**Rattus norvegicus Itgax (Integrin subunit alpha X)**

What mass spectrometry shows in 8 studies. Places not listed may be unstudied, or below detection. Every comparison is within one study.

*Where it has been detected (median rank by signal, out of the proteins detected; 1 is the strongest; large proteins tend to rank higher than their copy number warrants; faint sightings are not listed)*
biotube graft  #150 of 1600 (1 study)
NR8383 cells  #610 of 6000 (1 study)
blood  #730 of 1400 (1 study)
lung  #3900 of 7600 (2 studies, 3300 to 4500)
kidney  #5000 of 7300 (3 studies, 2900 to 5000)

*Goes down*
angiotumoroid (tumor cells plus microvascular fragments) vs microvascular fragment spheroid [angiotumoroids of primary rat breast tumor cells co-cultured with adipose-derived microvascular fragments in low-attachment culture vs spheroids of rat adipose-derived microvascular fragments grown in low-attachment culture]: quantified only in MVF spheroid (n=4)